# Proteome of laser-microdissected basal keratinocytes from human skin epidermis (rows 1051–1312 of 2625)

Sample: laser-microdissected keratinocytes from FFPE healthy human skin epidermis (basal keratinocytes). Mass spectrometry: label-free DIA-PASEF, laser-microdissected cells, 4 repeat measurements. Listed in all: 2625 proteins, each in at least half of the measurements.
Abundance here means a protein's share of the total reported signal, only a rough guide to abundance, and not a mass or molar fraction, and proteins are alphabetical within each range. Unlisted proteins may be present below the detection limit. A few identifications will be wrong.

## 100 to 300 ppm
DDX27 (Probable ATP-dependent RNA helicase DDX27); PACSIN2 (Protein kinase C and casein kinase substrate in neurons protein 2); PSMB8 (Proteasome subunit beta type-8); SAR1A (Small COPII coat GTPase SAR1A); TOP2B (DNA topoisomerase 2-beta).

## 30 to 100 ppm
ABCE1 (ATP-binding cassette sub-family E member 1); ACIN1 (Apoptotic chromatin condensation inducer in the nucleus); ACLY (ATP-citrate synthase); ACOT2/ACOT1 (Acyl-coenzyme A thioesterase 2, mitochondrial); ADRM1 (Proteasomal ubiquitin receptor ADRM1); ADSS2 (Adenylosuccinate synthetase isozyme 2); AFG3L2 (Mitochondrial inner membrane m-AAA protease component AFG3L2); AGRN (Agrin); AKR7A2 (Aflatoxin B1 aldehyde reductase member 2); ALDOC (Fructose-bisphosphate aldolase C); AP1G1 (AP-1 complex subunit gamma-1); APOA1 (Apolipoprotein A-I); APOB (Apolipoprotein B-100); APOE (Apolipoprotein E); APPL1 (DCC-interacting protein 13-alpha); ARF5 (ADP-ribosylation factor 5); ARF6 (ADP-ribosylation factor 6); ASPH (Aspartyl/asparaginyl beta-hydroxylase); ATL3 (Atlastin-3); BCLAF1 (Bcl-2-associated transcription factor 1); BOP1 (Ribosome biogenesis protein BOP1); BROX (BRO1 domain-containing protein BROX); CAPN2 (Calpain-2 catalytic subunit); CAPRIN1 (Caprin-1); CASP1 (Caspase-1); CBX3 (Chromobox protein homolog 3); CBX5 (Chromobox protein homolog 5).
CCDC6 (Coiled-coil domain-containing protein 6); CD109 (CD109 antigen); CDC42 (Cell division control protein 42 homolog); CDC5L (Cell division cycle 5-like protein); CHCHD3 (MICOS complex subunit MIC19); CHERP (Calcium homeostasis endoplasmic reticulum protein); CHL1 (Neural cell adhesion molecule L1-like protein); CLINT1 (Clathrin interactor 1); CNTN1 (Contactin-1); COPG1 (Coatomer subunit gamma-1); COPS2 (COP9 signalosome complex subunit 2); COPS3 (COP9 signalosome complex subunit 3); COPS4 (COP9 signalosome complex subunit 4); COPS7A (COP9 signalosome complex subunit 7a); CSPG4 (Chondroitin sulfate proteoglycan 4); CSRP1 (Cysteine and glycine-rich protein 1); CSTA (Cystatin-A); CSTF2 (Cleavage stimulation factor subunit 2); CXADR (Coxsackievirus and adenovirus receptor); CYC1 (Cytochrome c1, heme protein, mitochondrial); CYRIB (CYFIP-related Rac1 interactor B); DAD1 (Dolichyl-diphosphooligosaccharide--protein glycosyltransferase subunit DAD1); DAZAP1 (DAZ-associated protein 1); DCTN3 (Dynactin subunit 3); DDAH1 (N(G),N(G)-dimethylarginine dimethylaminohydrolase 1); DDRGK1 (DDRGK domain-containing protein 1); DDX19A/DDX19B (ATP-dependent RNA helicase DDX19A).
DDX42 (ATP-dependent RNA helicase DDX42); DDX46 (Probable ATP-dependent RNA helicase DDX46); DERA (Deoxyribose-phosphate aldolase); DIP2B (Disco-interacting protein 2 homolog B); DNPEP (Aspartyl aminopeptidase); DPT (Dermatopontin); DRAP1 (Dr1-associated corepressor); DSG2 (Desmoglein-2); DTYMK (Thymidylate kinase); DYNLRB1 (Dynein light chain roadblock-type 1); EBNA1BP2 (Probable rRNA-processing protein EBP2); EEFSEC (Selenocysteine-specific elongation factor); EFTUD2 (116 kDa U5 small nuclear ribonucleoprotein component); EIF2S2 (Eukaryotic translation initiation factor 2 subunit 2); EML4 (Echinoderm microtubule-associated protein-like 4); ENDOD1 (Endonuclease domain-containing 1 protein); ESRP1 (Epithelial splicing regulatory protein 1); ESYT1 (Extended synaptotagmin-1); EXOC3 (Exocyst complex component 3); FABP5 (Fatty acid-binding protein 5); FAM120A (Constitutive coactivator of PPAR-gamma-like protein 1); FAM162A (Protein FAM162A); FAM83G (Protein FAM83G); FAM98C (Protein FAM98C); FASN (Fatty acid synthase); FH (Fumarate hydratase, mitochondrial); FN3KRP (Ketosamine-3-kinase).
G6PD (Glucose-6-phosphate 1-dehydrogenase); GALK1 (Galactokinase); GALT (Galactose-1-phosphate uridylyltransferase); GBP2 (Guanylate-binding protein 2); GCLC (Glutamate--cysteine ligase catalytic subunit); GLRX3 (Glutaredoxin-3); GM2A (Ganglioside GM2 activator); GNA11 (Guanine nucleotide-binding protein subunit alpha-11); GNAS (Guanine nucleotide-binding protein G(s) subunit alpha isoforms short); GNL3 (Guanine nucleotide-binding protein-like 3); GOT1 (Aspartate aminotransferase, cytoplasmic); GPC1 (Glypican-1); GPD1L (Glycerol-3-phosphate dehydrogenase 1-like protein); GPD2 (Glycerol-3-phosphate dehydrogenase, mitochondrial); GTPBP4 (GTP-binding protein 4); HCFC1 (Host cell factor 1); HDLBP (Vigilin); HSD17B4 (Peroxisomal multifunctional enzyme type 2); HSD17B8 ((3R)-3-hydroxyacyl-CoA dehydrogenase); HSDL2 (Hydroxysteroid dehydrogenase-like protein 2); IARS2 (Isoleucine--tRNA ligase, mitochondrial); IGKC (Immunoglobulin kappa constant); ILKAP (Integrin-linked kinase-associated serine/threonine phosphatase 2C); IPO4 (Importin-4); IPO7 (Importin-7); IRF6 (Interferon regulatory factor 6); ITPA (Inosine triphosphate pyrophosphatase).
JPT2 (Jupiter microtubule associated homolog 2); KRR1 (KRR1 small subunit processome component homolog); KRT37 (Keratin, type I cuticular Ha7); KRT77 (Keratin, type II cytoskeletal 1b); KRT80 (Keratin, type II cytoskeletal 80); LGALS8 (Galectin-8); LIMA1 (LIM domain and actin-binding protein 1); LMAN2 (Vesicular integral-membrane protein VIP36); LNPEP (Leucyl-cystinyl aminopeptidase); LRBA (Lipopolysaccharide-responsive and beige-like anchor protein); MACROH2A2 (Core histone macro-H2A.2); MAP2K2 (Dual specificity mitogen-activated protein kinase kinase 2); MAPK3 (Mitogen-activated protein kinase 3); MARCKS (Myristoylated alanine-rich C-kinase substrate); MATN2 (Matrilin-2); MCTS1 (Malignant T-cell-amplified sequence 1); ME2 (NAD-dependent malic enzyme, mitochondrial); METAP2 (Methionine aminopeptidase 2); MST1R (Macrophage-stimulating protein receptor); MTDH (Protein LYRIC); MTREX (Exosome RNA helicase MTR4); MYBBP1A (Myb-binding protein 1A); MYG1 (MYG1 exonuclease); NAA15 (N-alpha-acetyltransferase 15, NatA auxiliary subunit); NAP1L1 (Nucleosome assembly protein 1-like 1); NAT10 (RNA cytidine acetyltransferase); NCLN (BOS complex subunit NCLN).
NDUFA10 (NADH dehydrogenase [ubiquinone] 1 alpha subcomplex subunit 10, mitochondrial); NDUFA13 (NADH dehydrogenase [ubiquinone] 1 alpha subcomplex subunit 13); NDUFA2 (NADH dehydrogenase [ubiquinone] 1 alpha subcomplex subunit 2); NDUFA4L2 (NADH dehydrogenase [ubiquinone] 1 alpha subcomplex subunit 4-like 2); NDUFS4 (NADH dehydrogenase [ubiquinone] iron-sulfur protein 4, mitochondrial); NDUFS5 (NADH dehydrogenase [ubiquinone] iron-sulfur protein 5); NECTIN1 (Nectin-1); NEDD8 (Ubiquitin-like protein NEDD8); NFYC (Nuclear transcription factor Y subunit gamma); NHERF1 (Na(+)/H(+) exchange regulatory cofactor NHE-RF1); NME3 (Nucleoside diphosphate kinase 3); NMT1 (Glycylpeptide N-tetradecanoyltransferase 1); NPLOC4 (Nuclear protein localization protein 4 homolog); NUCB1 (Nucleobindin-1); NUDCD1 (NudC domain-containing protein 1); NUDT5 (ADP-sugar pyrophosphatase); NUP133 (Nuclear pore complex protein Nup133); NUP155 (Nuclear pore complex protein Nup155); NUP160 (Nuclear pore complex protein Nup160); PAK2 (Serine/threonine-protein kinase PAK 2); PCNA (Proliferating cell nuclear antigen); PCNP (PEST proteolytic signal-containing nuclear protein); PDIA6 (Protein disulfide-isomerase A6); PDLIM5 (PDZ and LIM domain protein 5); PDS5A (Sister chromatid cohesion protein PDS5 homolog A); PEF1 (Peflin); PFDN2 (Prefoldin subunit 2).
PFKP (ATP-dependent 6-phosphofructokinase, platelet type); PGM3 (Phosphoacetylglucosamine mutase); PLPBP (Pyridoxal phosphate homeostasis protein); POLR1C (DNA-directed RNA polymerases I and III subunit RPAC1); POLR2B (DNA-directed RNA polymerase II subunit RPB2); PPP1R7 (Protein phosphatase 1 regulatory subunit 7); PRDX4 (Peroxiredoxin-4); PRKAA1 (5'-AMP-activated protein kinase catalytic subunit alpha-1); PRPF40A (Pre-mRNA-processing factor 40 homolog A); PRPF6 (Pre-mRNA-processing factor 6); PRPF8 (Pre-mRNA-processing-splicing factor 8); PSAP (Prosaposin); PSMB5 (Proteasome subunit beta type-5); PSMD9 (26S proteasome non-ATPase regulatory subunit 9); PTER (N-acetyltaurine hydrolase); PTK6 (Protein-tyrosine kinase 6); PTK7 (Inactive tyrosine-protein kinase 7); PTPRZ1 (Receptor-type tyrosine-protein phosphatase zeta); QKI (KH domain-containing RNA-binding protein QKI); RAB18 (Ras-related protein Rab-18); RAB25 (Ras-related protein Rab-25); RAB2A (Ras-related protein Rab-2A); RAB35 (Ras-related protein Rab-35); RAB5C (Ras-related protein Rab-5C); RANBP2 (E3 SUMO-protein ligase RanBP2); RAP2C (Ras-related protein Rap-2c); RBM4B/RBM4 (RNA-binding protein 4B).
RBMXL1 (RNA binding motif protein, X-linked-like-1); RPRD1B (Regulation of nuclear pre-mRNA domain-containing protein 1B); RPS6KA1 (Ribosomal protein S6 kinase alpha-1); RRP12 (RRP12-like protein); RTN3 (Reticulon-3); S100A9 (Protein S100-A9); SACM1L (Phosphatidylinositol-3-phosphatase SAC1); SAE1 (SUMO-activating enzyme subunit 1); SBDS (Ribosome maturation protein SBDS); SBSN (Suprabasin); SCRIB (Protein scribble homolog); SDHB (Succinate dehydrogenase [ubiquinone] iron-sulfur subunit, mitochondrial); SEC11A (Signal peptidase complex catalytic subunit SEC11A); SEC22B (Vesicle-trafficking protein SEC22b); SEC24C (Protein transport protein Sec24C); SEC31A (Protein transport protein Sec31A); SELENBP1 (Methanethiol oxidase); SERPINA3 (Alpha-1-antichymotrypsin); SERPINB8 (Serpin B8); SERPINH1 (Serpin H1); SF3A3 (Splicing factor 3A subunit 3); SH3BP1 (SH3 domain-binding protein 1); SH3GLB2 (Endophilin-B2); SKP1 (S-phase kinase-associated protein 1); SLC25A1 (Tricarboxylate transport protein, mitochondrial); SLC25A11 (Mitochondrial 2-oxoglutarate/malate carrier protein); SLC27A3 (Long-chain fatty acid transport protein 3).
SLC44A2 (Choline transporter-like protein 2); SLIRP (SRA stem-loop-interacting RNA-binding protein, mitochondrial); SLTM (SAFB-like transcription modulator); SMARCC2 (SWI/SNF complex subunit SMARCC2); SMARCD2 (SWI/SNF-related matrix-associated actin-dependent regulator of chromatin subfamily D member 2); SNRNP40 (U5 small nuclear ribonucleoprotein 40 kDa protein); SNW1 (SNW domain-containing protein 1); SNX6 (Sorting nexin-6); SRP14 (Signal recognition particle 14 kDa protein); STARD10 (START domain-containing protein 10); STK24 (Serine/threonine-protein kinase 24); SUN2 (SUN domain-containing protein 2); TACC2 (Transforming acidic coiled-coil-containing protein 2); TARDBP (TAR DNA-binding protein 43); TFAP2A (Transcription factor AP-2-alpha); TKFC (Triokinase/FMN cyclase); TMED4 (Transmembrane emp24 domain-containing protein 4); TMEM109 (Voltage-gated monoatomic cation channel TMEM109); TMEM11 (Transmembrane protein 11, mitochondrial); TMSB4X (Thymosin beta-4); TNPO2 (Transportin-2); TOLLIP (Toll-interacting protein); TOP1 (DNA topoisomerase 1); TP63 (Tumor protein 63); TPD52 (Tumor protein D52); TPP1 (Tripeptidyl-peptidase 1); TRAPPC3 (Trafficking protein particle complex subunit 3).
TSNAX (Translin-associated protein X); TSPO (Translocator protein); TTC1 (Tetratricopeptide repeat protein 1); TUBB2A (Tubulin beta-2A chain); TUFT1 (Tuftelin); UBE2I (SUMO-conjugating enzyme UBC9); UBTF (Nucleolar transcription factor 1); UBXN1 (UBX domain-containing protein 1); UCHL3 (Ubiquitin carboxyl-terminal hydrolase isozyme L3); UPF1 (Regulator of nonsense transcripts 1); VPS25 (Vacuolar protein-sorting-associated protein 25); WDR77 (Methylosome protein WDR77); XRCC1 (DNA repair protein XRCC1); YARS1 (Tyrosine--tRNA ligase, cytoplasmic).